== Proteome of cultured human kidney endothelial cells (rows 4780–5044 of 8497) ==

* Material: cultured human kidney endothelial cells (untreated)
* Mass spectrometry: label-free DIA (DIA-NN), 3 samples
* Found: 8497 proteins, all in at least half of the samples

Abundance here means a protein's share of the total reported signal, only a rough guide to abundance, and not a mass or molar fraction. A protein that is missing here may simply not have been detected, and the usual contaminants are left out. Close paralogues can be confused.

symbol	name	abundance (ppm)	seen in
RSL24D1	Probable ribosome biogenesis protein RLP24	13	3/3
XPO6	Exportin-6	13	3/3
BTAF1	TATA-binding protein-associated factor 172	13	3/3
MOCS3	Adenylyltransferase and sulfurtransferase MOCS3	13	3/3
MLIP	Muscular LMNA-interacting protein	13	3/3
MIA2	Melanoma inhibitory activity protein 2	13	3/3
ELK3	ETS domain-containing protein Elk-3	13	3/3
IFRD2	Interferon-related developmental regulator 2	13	3/3
CMTR1	Cap-specific mRNA (nucleoside-2'-O-)-methyltransferase 1	13	3/3
TERF2IP	Telomeric repeat-binding factor 2-interacting protein 1	13	3/3
ELP5	Elongator complex protein 5	13	3/3
FAM210A	Protein FAM210A	13	3/3
EXTL2	Exostosin-like 2	13	3/3
TXNL4A	Thioredoxin-like protein 4A	13	3/3
TBC1D2B	TBC1 domain family member 2B	13	3/3
MRPL10	Large ribosomal subunit protein uL10m	13	3/3
FZD6	Frizzled-6	13	3/3
NISCH	Nischarin	13	3/3
TXNDC15	Thioredoxin domain-containing protein 15	13	3/3
CHD1	Chromodomain-helicase-DNA-binding protein 1	13	3/3
ITPKB	Inositol-trisphosphate 3-kinase B	13	3/3
SPRYD4	SPRY domain-containing protein 4	13	3/3
DVL2	Segment polarity protein dishevelled homolog DVL-2	13	3/3
C19orf47	Uncharacterized protein C19orf47	13	3/3
COG3	Conserved oligomeric Golgi complex subunit 3	13	3/3
FASTKD5	FAST kinase domain-containing protein 5, mitochondrial	13	3/3
SPATA20	Spermatogenesis-associated protein 20	13	3/3
SMAD2	Mothers against decapentaplegic homolog 2	13	3/3
EIPR1	EARP and GARP complex-interacting protein 1	13	3/3
ZNF22	Zinc finger protein 22	13	3/3
SYS1	Protein SYS1 homolog	13	3/3
NMRK1	Nicotinamide riboside kinase 1	13	3/3
STARD13	StAR-related lipid transfer protein 13	13	3/3
SUGP2	SURP and G-patch domain-containing protein 2	13	3/3
LLGL1	Lethal(2) giant larvae protein homolog 1	13	3/3
SELENOK	Selenoprotein K	13	3/3
MAOB	Amine oxidase [flavin-containing] B	13	2/3
COL3A1	Collagen alpha-1(III) chain	13	3/3
MTMR10	Myotubularin-related protein 10	13	3/3
ACP5	Tartrate-resistant acid phosphatase type 5	13	3/3
TCN2	Transcobalamin-2	13	3/3
PLD2	Phospholipase D2	13	3/3
MRFAP1	MORF4 family-associated protein 1	13	3/3
SESN2	Sestrin-2	13	3/3
TRUB1	Pseudouridylate synthase TRUB1	13	3/3
RBBP6	E3 ubiquitin-protein ligase RBBP6	13	3/3
B3GALT6	Beta-1,3-galactosyltransferase 6	13	3/3
NADK2	NAD kinase 2, mitochondrial	13	3/3
TMEM245	Transmembrane protein 245	13	3/3
RAF1	RAF proto-oncogene serine/threonine-protein kinase	13	3/3
L3MBTL3	Lethal(3)malignant brain tumor-like protein 3	13	3/3
ARHGAP27	Rho GTPase-activating protein 27	13	3/3
IFT22	Intraflagellar transport protein 22 homolog	13	3/3
EIF2AK3	Eukaryotic translation initiation factor 2-alpha kinase 3	13	3/3
CARD6	Caspase recruitment domain-containing protein 6	13	3/3
PBRM1	Protein polybromo-1	13	3/3
HGSNAT	Heparan-alpha-glucosaminide N-acetyltransferase	13	3/3
CLP1	Polyribonucleotide 5'-hydroxyl-kinase Clp1	13	3/3
IMPACT	Protein IMPACT	13	3/3
TDRKH	Tudor and KH domain-containing protein	13	3/3
FAM210B	Protein FAM210B, mitochondrial	13	3/3
LNPK	Endoplasmic reticulum junction formation protein lunapark	13	3/3
BPHL	Serine hydrolase BPHL	13	3/3
HSPB6	Heat shock protein beta-6	13	3/3
DDX31	ATP-dependent DNA helicase DDX31	13	3/3
EDIL3	EGF-like repeat and discoidin I-like domain-containing protein 3	13	3/3
DNAJC21	DnaJ homolog subfamily C member 21	13	3/3
PLEKHM1	Pleckstrin homology domain-containing family M member 1	13	3/3
BCKDK	Branched-chain alpha-ketoacid dehydrogenase kinase	13	3/3
TMEM63B	Mechanosensitive cation channel TMEM63B	13	3/3
KRI1	Protein KRI1 homolog	13	3/3
TANK	TRAF family member-associated NF-kappa-B activator	13	3/3
CSNK1G1	Casein kinase I isoform gamma-1	13	3/3
TBC1D2	TBC1 domain family member 2A	13	3/3
ANKLE2	Ankyrin repeat and LEM domain-containing protein 2	13	3/3
GXYLT1	Glucoside xylosyltransferase 1	13	3/3
HAUS4	HAUS augmin-like complex subunit 4	13	3/3
METTL9	Protein-L-histidine N-pros-methyltransferase	13	3/3
NT5C3A	Cytosolic 5'-nucleotidase 3A	13	3/3
MRPL33	Large ribosomal subunit protein bL33m	13	3/3
NCOA1	Nuclear receptor coactivator 1	13	3/3
STX10	Syntaxin-10	13	3/3
DBR1	Lariat debranching enzyme	13	3/3
THOC7	THO complex subunit 7	13	3/3
RBMS3	RNA-binding motif, single-stranded-interacting protein 3	13	3/3
CMIP	C-Maf-inducing protein	13	3/3
MORF4L1	Mortality factor 4-like protein 1	13	3/3
TP53BP2	Apoptosis-stimulating of p53 protein 2	13	3/3
HSP90AA5P	Putative heat shock protein HSP 90-alpha A5	13	3/3
TSPYL5	Testis-specific Y-encoded-like protein 5	13	3/3
SLC26A11	Sodium-independent sulfate anion transporter	13	3/3
RPS19BP1	Active regulator of SIRT1	13	3/3
PPCDC	Phosphopantothenoylcysteine decarboxylase	13	3/3
DNAJC5	DnaJ homolog subfamily C member 5	13	3/3
PDLIM2	PDZ and LIM domain protein 2	13	3/3
PAK1IP1	p21-activated protein kinase-interacting protein 1	13	3/3
BOK	Bcl-2-related ovarian killer protein	13	3/3
VPS52	Vacuolar protein sorting-associated protein 52 homolog	13	3/3
RIOK3	Serine/threonine-protein kinase RIO3	13	3/3
ERCC3	General transcription and DNA repair factor IIH helicase/translocase subunit XPB	13	3/3
NF1	Neurofibromin	13	3/3
FIBP	Acidic fibroblast growth factor intracellular-binding protein	13	3/3
BACE2	Beta-secretase 2	13	3/3
CMSS1	Protein CMSS1	13	3/3
TNFRSF10C	Tumor necrosis factor receptor superfamily member 10C	13	3/3
VMA22	Vacuolar ATPase assembly protein VMA22	13	3/3
RCOR3	REST corepressor 3	13	3/3
BECN1	Beclin-1	13	3/3
TRAM2	Translocating chain-associated membrane protein 2	12	3/3
CCDC9B	Coiled-coil domain-containing protein 9B	12	3/3
MED23	Mediator of RNA polymerase II transcription subunit 23	12	3/3
MRC1	Macrophage mannose receptor 1	12	3/3
KCTD10	BTB/POZ domain-containing adapter for CUL3-mediated RhoA degradation protein 3	12	3/3
SRCAP	Helicase SRCAP	12	3/3
PIP4P2	Type 2 phosphatidylinositol 4,5-bisphosphate 4-phosphatase	12	3/3
TRABD	TraB domain-containing protein	12	3/3
IFI44L	Interferon-induced protein 44-like	12	2/3
CCPG1	Cell cycle progression protein 1	12	3/3
CLEC16A	Protein CLEC16A	12	3/3
PHKB	Phosphorylase b kinase regulatory subunit beta	12	3/3
ASCC1	Activating signal cointegrator 1 complex subunit 1	12	3/3
STXBP5	Syntaxin-binding protein 5	12	3/3
SLC7A6	Y+L amino acid transporter 2	12	3/3
REEP3	Receptor expression-enhancing protein 3	12	3/3
C1GALT1	Glycoprotein-N-acetylgalactosamine 3-beta-galactosyltransferase 1	12	3/3
MANBA	Beta-mannosidase	12	3/3
TYK2	Non-receptor tyrosine-protein kinase TYK2	12	3/3
PCYOX1L	Prenylcysteine oxidase 1-like	12	3/3
MAPKAPK2	MAP kinase-activated protein kinase 2	12	3/3
CYHR1	Cysteine and histidine-rich protein 1	12	3/3
FNBP4	Formin-binding protein 4	12	3/3
DYNLL2	Dynein light chain 2, cytoplasmic	12	3/3
POLR2J	DNA-directed RNA polymerase II subunit RPB11-a	12	3/3
PPP2R2D	Serine/threonine-protein phosphatase 2A 55 kDa regulatory subunit B delta isoform	12	3/3
MYORG	Myogenesis-regulating glycosidase	12	3/3
DDX41	Probable ATP-dependent RNA helicase DDX41	12	3/3
TMEM230	Transmembrane protein 230	12	3/3
PLCB1	1-phosphatidylinositol 4,5-bisphosphate phosphodiesterase beta-1	12	3/3
LPGAT1	Acyl-CoA:lysophosphatidylglycerol acyltransferase 1	12	3/3
LTBP3	Latent-transforming growth factor beta-binding protein 3	12	3/3
RPP21	Ribonuclease P protein subunit p21	12	3/3
RNASEH2A	Ribonuclease H2 subunit A	12	3/3
GTF3C3	General transcription factor 3C polypeptide 3	12	3/3
NFATC2	Nuclear factor of activated T-cells, cytoplasmic 2	12	3/3
AK6	Adenylate kinase isoenzyme 6	12	3/3
DNTTIP1	Deoxynucleotidyltransferase terminal-interacting protein 1	12	3/3
MLLT1	Protein ENL	12	3/3
RBPMS	RNA-binding protein with multiple splicing	12	3/3
MYO5C	Unconventional myosin-Vc	12	3/3
LAMTOR4	Ragulator complex protein LAMTOR4	12	3/3
PDGFB	Platelet-derived growth factor subunit B	12	3/3
UFSP2	Ufm1-specific protease 2	12	3/3
DUSP22	Dual specificity protein phosphatase 22	12	3/3
LZTFL1	Leucine zipper transcription factor-like protein 1	12	3/3
TRAPPC2/TRAPPC2B	Trafficking protein particle complex subunit 2	12	3/3
MAN1A1	Mannosyl-oligosaccharide 1,2-alpha-mannosidase IA	12	3/3
NAA16	N-alpha-acetyltransferase 16, NatA auxiliary subunit	12	3/3
ZFP91	E3 ubiquitin-protein ligase ZFP91	12	3/3
UTP3	Something about silencing protein 10	12	3/3
CRLF3	Cytokine receptor-like factor 3	12	3/3
NFATC1	Nuclear factor of activated T-cells, cytoplasmic 1	12	3/3
PIK3R1	Phosphatidylinositol 3-kinase regulatory subunit alpha	12	3/3
MMP15	Matrix metalloproteinase-15	12	3/3
TMEM120A	Transmembrane protein 120A	12	3/3
OSBPL1A	Oxysterol-binding protein-related protein 1	12	3/3
UBR1	E3 ubiquitin-protein ligase UBR1	12	3/3
UBASH3B	Ubiquitin-associated and SH3 domain-containing protein B	12	3/3
DDX51	ATP-dependent RNA helicase DDX51	12	3/3
OGFOD1	Prolyl 3-hydroxylase OGFOD1	12	3/3
SCRN2	Secernin-2	12	3/3
CRIPT	Cysteine-rich PDZ-binding protein	12	3/3
VIRMA	Protein virilizer homolog	12	3/3
ATP11C	Phospholipid-transporting ATPase IG	12	3/3
SSNA1	Microtubule nucleation factor SSNA1	12	3/3
FOSL1	Fos-related antigen 1	12	3/3
PHACTR4	Phosphatase and actin regulator 4	12	3/3
APOL1	Apolipoprotein L1	12	3/3
ZMYM4	Zinc finger MYM-type protein 4	12	3/3
ARHGAP28	Rho GTPase-activating protein 28	12	3/3
USP12/USP46	Ubiquitin carboxyl-terminal hydrolase 12	12	3/3
CYBRD1	Plasma membrane ascorbate-dependent reductase CYBRD1	12	3/3
ISG20	Interferon-stimulated gene 20 kDa protein	12	3/3
INTS8	Integrator complex subunit 8	12	3/3
MAFF	Transcription factor MafF	12	3/3
FBXO30	F-box only protein 30	12	3/3
BRAT1	Integrator complex assembly factor BRAT1	12	3/3
NAXD	ATP-dependent (S)-NAD(P)H-hydrate dehydratase	12	3/3
ACADS	Short-chain specific acyl-CoA dehydrogenase, mitochondrial	12	3/3
AP5Z1	AP-5 complex subunit zeta-1	12	3/3
SYNJ1	Synaptojanin-1	12	3/3
POLR1B	DNA-directed RNA polymerase I subunit RPA2	12	3/3
TMEM181	Transmembrane protein 181	12	3/3
FCHSD2	F-BAR and double SH3 domains protein 2	12	3/3
PUM2	Pumilio homolog 2	12	3/3
PLA2G4A	Cytosolic phospholipase A2	12	3/3
SMAP2	Stromal membrane-associated protein 2	12	3/3
CYSTM1	Cysteine-rich and transmembrane domain-containing protein 1	12	3/3
ABI2	Abl interactor 2	12	3/3
FOXRED1	FAD-dependent oxidoreductase domain-containing protein 1	12	3/3
CES2	Cocaine esterase	12	3/3
SLC25A19	Mitochondrial thiamine pyrophosphate carrier	12	3/3
SPOUT1	28S rRNA (uridine-N(3))-methyltransferase	12	3/3
VRK2	Serine/threonine-protein kinase VRK2	12	3/3
FRMD4A	FERM domain-containing protein 4A	12	3/3
DNAJB14	DnaJ homolog subfamily B member 14	12	3/3
MACO1	Macoilin	12	3/3
CFI	Complement factor I	12	3/3
SBNO1	Protein strawberry notch homolog 1	12	3/3
SLC27A3	Long-chain fatty acid transport protein 3	12	3/3
ELMOD2	ELMO domain-containing protein 2	12	3/3
GALNT6	Polypeptide N-acetylgalactosaminyltransferase 6	12	3/3
ELF2	ETS-related transcription factor Elf-2	12	3/3
DCAF16	DDB1- and CUL4-associated factor 16	12	3/3
MVK	Mevalonate kinase	12	3/3
CHUK	Inhibitor of nuclear factor kappa-B kinase subunit alpha	12	3/3
SMARCA2	SWI/SNF-related matrix-associated actin-dependent regulator of chromatin subfamily A member 2	12	3/3
BAIAP2	BAR/IMD domain-containing adapter protein 2	12	3/3
CLDN11	Claudin-11	12	3/3
PAM	Peptidyl-glycine alpha-amidating monooxygenase	12	3/3
PEAK1	Inactive tyrosine-protein kinase PEAK1	12	3/3
ALKBH4	Alpha-ketoglutarate-dependent dioxygenase alkB homolog 4	12	3/3
PLEKHM2	Pleckstrin homology domain-containing family M member 2	12	3/3
FBXO3	F-box only protein 3	12	3/3
DDX10	Probable ATP-dependent RNA helicase DDX10	12	3/3
EHMT1	Histone-lysine N-methyltransferase EHMT1	12	3/3
MAP7D3	MAP7 domain-containing protein 3	12	3/3
EFNA1	Ephrin-A1	12	3/3
ERCC6L	DNA excision repair protein ERCC-6-like	12	3/3
MEX3D	RNA-binding protein MEX3D	12	3/3
JUN	Transcription factor Jun	12	3/3
CKS1B	Cyclin-dependent kinases regulatory subunit 1	12	3/3
KIAA1191	Putative monooxygenase p33MONOX	12	3/3
SRXN1	Sulfiredoxin-1	12	3/3
FTSJ1	tRNA (cytidine(32)/guanosine(34)-2'-O)-methyltransferase	12	3/3
TIMP2	Metalloproteinase inhibitor 2	12	3/3
SELENOM	Selenoprotein M	12	3/3
LONP2	Lon protease homolog 2, peroxisomal	12	3/3
EPHX4	Epoxide hydrolase 4	12	3/3
POLA2	DNA polymerase alpha subunit B	12	3/3
CXADR	Coxsackievirus and adenovirus receptor	12	3/3
ASF1A	Histone chaperone ASF1A	12	3/3
PTGR3	Prostaglandin reductase 3	12	3/3
TBP	TATA-box-binding protein	12	3/3
RBM15B	Putative RNA-binding protein 15B	12	3/3
USP28	Ubiquitin carboxyl-terminal hydrolase 28	12	3/3
TOX2	TOX high mobility group box family member 2	12	3/3
CASP10	Caspase-10	12	3/3
APTX	Aprataxin	12	3/3
GDF3	Growth/differentiation factor 3	12	3/3
PPIAL4C/PPIAL4G	Peptidyl-prolyl cis-trans isomerase A-like 4C	12	3/3
DNAJC16	DnaJ homolog subfamily C member 16	12	3/3
PIK3C2B	Phosphatidylinositol 4-phosphate 3-kinase C2 domain-containing subunit beta	12	3/3
PDPK1	3-phosphoinositide-dependent protein kinase 1	12	3/3
SURF1	Surfeit locus protein 1	12	3/3
CHAC2	Glutathione-specific gamma-glutamylcyclotransferase 2	12	3/3
TMEM63A	Mechanosensitive cation channel TMEM63A	12	3/3
MRPL48	Large ribosomal subunit protein mL48	12	3/3
MPDZ	Multiple PDZ domain protein	12	3/3
UBL7	Ubiquitin-like protein 7	12	3/3
WDR55	WD repeat-containing protein 55	12	3/3
TRAPPC6B	Trafficking protein particle complex subunit 6B	11	3/3
UBE2F	NEDD8-conjugating enzyme UBE2F	11	3/3
RPAP1	RNA polymerase II-associated protein 1	11	3/3
DTNB/DTNA	Dystrobrevin beta	11	3/3
FSD1	Fibronectin type III and SPRY domain-containing protein 1	11	3/3